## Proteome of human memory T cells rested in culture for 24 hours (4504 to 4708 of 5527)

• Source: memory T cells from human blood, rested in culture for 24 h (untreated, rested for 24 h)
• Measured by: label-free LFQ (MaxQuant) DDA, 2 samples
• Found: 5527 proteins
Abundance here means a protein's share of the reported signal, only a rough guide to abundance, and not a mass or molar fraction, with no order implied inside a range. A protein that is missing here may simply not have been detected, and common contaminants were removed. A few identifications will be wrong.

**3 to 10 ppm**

| Symbol | Name |
| --- | --- |
| ACD | Adrenocortical dysplasia protein homolog |
| C1orf52 | UPF0690 protein C1orf52 |
| DCAF11 | DDB1- and CUL4-associated factor 11 |
| DDX59 | Probable ATP-dependent RNA helicase DDX59 |
| EHMT2 | Histone-lysine N-methyltransferase EHMT2 |
| ELP5 | Elongator complex protein 5 |
| ESS2 | Splicing factor ESS-2 homolog |
| GHITM | Growth hormone-inducible transmembrane protein |
| GPAA1 | GPI-anchor transamidase component GPAA1 |
| H2AX | Histone H2AX |
| HCCS | Holocytochrome c-type synthase |
| HEATR3 | HEAT repeat-containing protein 3 |
| HLA-DRB1 | HLA class II histocompatibility antigen, DRB1 beta chain |
| HMGCS1 | Hydroxymethylglutaryl-CoA synthase, cytoplasmic |
| HPS3 | BLOC-2 complex member HPS3 |
| HSBP1 | Heat shock factor-binding protein 1 |
| ISCA1 | Iron-sulfur cluster assembly 1 homolog, mitochondrial |
| KLC2 | Kinesin light chain 2 |
| MAP4K4 | non-specific serine/threonine protein kinase |
| MED30 | Mediator of RNA polymerase II transcription subunit 30 |
| MORC2 | ATPase MORC2 |
| NUP42 | Nucleoporin NUP42 |
| PALS2 | Protein PALS2 |
| PSMG4 | Proteasome assembly chaperone 4 |
| PTPN9 | Tyrosine-protein phosphatase non-receptor type 9 |
| SPTLC2 | Serine palmitoyltransferase 2 |
| TAPBPL | Tapasin-related protein |
| TBP/TBPL2 | TATA-box-binding protein |
| TIMM22 | Mitochondrial import inner membrane translocase subunit Tim22 |
| TMED8 | Protein TMED8 |
| TRIM5 | Tripartite motif-containing protein 5 |
| ZBTB11 | Zinc finger and BTB domain-containing protein 11 |

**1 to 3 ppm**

| Gene | Protein name |
| --- | --- |
| AAR2 | Protein AAR2 homolog |
| ABHD12 | Lysophosphatidylserine lipase ABHD12 |
| AFDN | Afadin |
| AP4M1 | AP-4 complex subunit mu-1 |
| APBA2 | Amyloid-beta A4 precursor protein-binding family A member 2 |
| ARFRP1 | ADP-ribosylation factor-related protein 1 |
| ASCC1 | Activating signal cointegrator 1 complex subunit 1 |
| ATG13 | Autophagy-related protein 13 |
| ATXN2 | Ataxin-2 |
| AUP1 | Lipid droplet-regulating VLDL assembly factor AUP1 |
| BBC3 | Bcl-2-binding component 3, isoforms 1/2 |
| BNIP1 | Vesicle transport protein SEC20 |
| BORCS8 | BLOC-1-related complex subunit 8 |
| C8orf33 | UPF0488 protein C8orf33 |
| CBLB | E3 ubiquitin-protein ligase CBL-B |
| CCNL2 | Cyclin-L2 |
| CCSAP | Centriole, cilia and spindle-associated protein |
| CD82 | CD82 antigen |
| CDK17 | Cyclin-dependent kinase 17 |
| CEPT1 | Choline/ethanolaminephosphotransferase 1 |
| CFAP298 | Cilia- and flagella-associated protein 298 |
| CLEC16A | Protein CLEC16A |
| CLPTM1 | Putative lipid scramblase CLPTM1 |
| COG8 | Conserved oligomeric Golgi complex subunit 8 |
| COX15 | Heme A synthase COX15 |
| COX8A | Cytochrome c oxidase subunit 8A, mitochondrial |
| DCAKD | Dephospho-CoA kinase domain-containing protein |
| DDHD2 | Triacylglycerol hydrolase DDHD2 |
| DDX20 | Probable ATP-dependent RNA helicase DDX20 |
| DHX37 | Probable ATP-dependent RNA helicase DHX37 |
| DMAC1 | Distal membrane-arm assembly complex protein 1 |
| DUSP11 | RNA/RNP complex-1-interacting phosphatase |
| ELF2 | ETS-related transcription factor Elf-2 |
| ELOA | Elongin-A |
| EMC3 | ER membrane protein complex subunit 3 |
| ERCC1 | DNA excision repair protein ERCC-1 |
| ERCC4 | DNA repair endonuclease XPF |
| ERLEC1 | Endoplasmic reticulum lectin 1 |
| ETNK1 | Ethanolamine kinase 1 |
| EXOC6 | Exocyst complex component 6 |
| EXOG | Nuclease EXOG, mitochondrial |
| F12 | Coagulation factor XII |
| FBXO22 | F-box only protein 22 |
| FDFT1 | Squalene synthase |
| FN3K | Fructosamine-3-kinase |
| FOXRED1 | FAD-dependent oxidoreductase domain-containing protein 1 |
| GALNT1 | Polypeptide N-acetylgalactosaminyltransferase 1 |
| GLCCI1 | Glucocorticoid-induced transcript 1 protein |
| GOLGA7 | Golgin subfamily A member 7 |
| GPN3 | GPN-loop GTPase 3 |
| GPR89A/GPR89B | Golgi pH regulator A |
| GTF2A2 | Transcription initiation factor IIA subunit 2 |
| GTF2H1 | General transcription factor IIH subunit 1 |
| GTF2H3 | General transcription factor IIH subunit 3 |
| GTF2H4 | General transcription factor IIH subunit 4 |
| GTF3C3 | General transcription factor 3C polypeptide 3 |
| HBP1 | HMG box-containing protein 1 |
| HIRA | Protein HIRA |
| HRG | Histidine-rich glycoprotein |
| IFI30 | Gamma-interferon-inducible lysosomal thiol reductase |
| IGKV3-15 | Immunoglobulin kappa variable 3-15 |
| ILVBL | 2-hydroxyacyl-CoA lyase 2 |
| IMPACT | Protein IMPACT |
| ING3 | Inhibitor of growth protein 3 |
| IRGQ | Immunity-related GTPase family Q protein |
| ISG20L2 | Interferon-stimulated 20 kDa exonuclease-like 2 |
| JMJD7 | Bifunctional peptidase and (3S)-lysyl hydroxylase JMJD7 |
| JUND | Transcription factor JunD |
| KIF3B | Kinesin-like protein KIF3B |
| KLF12 | Krueppel-like factor 12 |
| KRIT1 | Krev interaction trapped protein 1 |
| L3MBTL3 | Lethal(3)malignant brain tumor-like protein 3 |
| LAT | Linker for activation of T-cells family member 1 |
| LIPT2 | Octanoyl-[acyl-carrier-protein]:protein N-octanoyltransferase LIPT2, mitochondrial |
| LIX1L | LIX1-like protein |
| LMAN2L | VIP36-like protein |
| LRPAP1 | Alpha-2-macroglobulin receptor-associated protein |
| LRRFIP2 | Leucine-rich repeat flightless-interacting protein 2 |
| MAEA | E3 ubiquitin-protein transferase MAEA |
| MAFK | Transcription factor MafK |
| MBD3 | Methyl-CpG-binding domain protein 3 |
| MED24 | Mediator of RNA polymerase II transcription subunit 24 |
| MLLT1 | Protein ENL |
| MNAT1 | CDK-activating kinase assembly factor MAT1 |
| MPHOSPH6 | M-phase phosphoprotein 6 |
| MRFAP1 | MORF4 family-associated protein 1 |
| MRPL21 | Large ribosomal subunit protein bL21m |
| MRPS12 | Small ribosomal subunit protein uS12m |
| MRPS24 | Small ribosomal subunit protein uS3m |
| MRRF | Ribosome-recycling factor, mitochondrial |
| MSL1 | Male-specific lethal 1 homolog |
| MSL2 | E3 ubiquitin-protein ligase MSL2 |
| MTCH1 | Mitochondrial carrier homolog 1 |
| MUC16 | Mucin-16 |
| MVK | Mevalonate kinase |
| NAA20 | N-alpha-acetyltransferase 20 |
| NAA35 | N-alpha-acetyltransferase 35, NatC auxiliary subunit |
| NAT1 | Arylamine N-acetyltransferase 1 |
| NCOR2 | Nuclear receptor corepressor 2 |
| NEPRO | Nucleolus and neural progenitor protein |
| NSMCE3 | Non-structural maintenance of chromosomes element 3 homolog |
| OBSCN | Obscurin |
| OTULINL | Inactive ubiquitin thioesterase OTULINL |
| PARG | Poly(ADP-ribose) glycohydrolase |
| PHACTR4 | Phosphatase and actin regulator 4 |
| PHF20L1 | PHD finger protein 20-like protein 1 |
| PI16 | Peptidase inhibitor 16 |
| POLR2F | DNA-directed RNA polymerases I, II, and III subunit RPABC2 |
| POLR3C | DNA-directed RNA polymerase III subunit RPC3 |
| POP4 | Ribonuclease P protein subunit p29 |
| POP5 | Ribonuclease P/MRP protein subunit POP5 |
| POP7 | Ribonuclease P protein subunit p20 |
| POSTN | Periostin |
| PPBP | Platelet basic protein |
| PRAF2 | PRA1 family protein 2 |
| PUS7 | Pseudouridylate synthase 7 homolog |
| RAB39B | Ras-related protein Rab-39B |
| RACGAP1 | Rac GTPase-activating protein 1 |
| RBM15B | Putative RNA-binding protein 15B |
| RELB | Transcription factor RelB |
| RESF1 | Retroelement silencing factor 1 |
| RFLNB | Refilin-B |
| RICTOR | Rapamycin-insensitive companion of mTOR |
| RRAS2 | Ras-related protein R-Ras2 |
| RRM2B | Ribonucleoside-diphosphate reductase subunit M2 B |
| RWDD4 | RWD domain-containing protein 4 |
| SAAL1 | Protein SAAL1 |
| SAP30 | Histone deacetylase complex subunit SAP30 |
| SEC14L2 | SEC14-like protein 2 |
| SELENOT | Thioredoxin reductase-like selenoprotein T |
| SH3BP5 | SH3 domain-binding protein 5 |
| SIK3 | Serine/threonine-protein kinase SIK3 |
| SIRT6 | NAD-dependent protein deacylase sirtuin-6 |
| SLC27A4 | Long-chain fatty acid transport protein 4 |
| SLC30A7 | Zinc transporter 7 |
| SLC4A2 | Anion exchange protein 2 |
| SLC66A3 | Solute carrier family 66 member 3 |
| SMG9 | Nonsense-mediated mRNA decay factor SMG9 |
| SNUPN | Snurportin-1 |
| SPATA2L | Spermatogenesis-associated protein 2-like protein |
| SPG11 | Spatacsin |
| SPP2 | Secreted phosphoprotein 24 |
| SRBD1 | S1 RNA-binding domain-containing protein 1 |
| SREK1IP1 | Protein SREK1IP1 |
| SRF | Serum response factor |
| SRGN | Serglycin |
| SSH3 | Protein phosphatase Slingshot homolog 3 |
| STX18 | Syntaxin-18 |
| STX8 | Syntaxin-8 |
| SUGP2 | SURP and G-patch domain-containing protein 2 |
| SUPT20H | Transcription factor SPT20 homolog |
| SYNJ1 | Synaptojanin-1 |
| TADA1 | Transcriptional adapter 1 |
| TADA3 | Transcriptional adapter 3 |
| TAF9B | Transcription initiation factor TFIID subunit 9B |
| TGFB1 | Transforming growth factor beta-1 proprotein |
| THTPA | Thiamine-triphosphatase |
| THUMPD3 | tRNA (guanine(6)-N(2))-methyltransferase THUMP3 |
| TMEM106B | Transmembrane protein 106B |
| TOMM7 | Mitochondrial import receptor subunit TOM7 homolog |
| TRIM14 | Tripartite motif-containing protein 14 |
| TRIM32 | E3 ubiquitin-protein ligase TRIM32 |
| TXLNG | Gamma-taxilin |
| UBL3 | Ubiquitin-like protein 3 |
| UBR3 | E3 ubiquitin-protein ligase UBR3 |
| URB1 | Nucleolar pre-ribosomal-associated protein 1 |
| USP36 | Ubiquitin carboxyl-terminal hydrolase 36 |
| VAMP7 | Vesicle-associated membrane protein 7 |
| WASHC2C | WASH complex subunit 2C |
| WBP4 | WW domain-binding protein 4 |
| WRAP73 | WD repeat-containing protein WRAP73 |
| ZBTB14 | Zinc finger and BTB domain-containing protein 14 |
| ZFPL1 | Zinc finger protein-like 1 |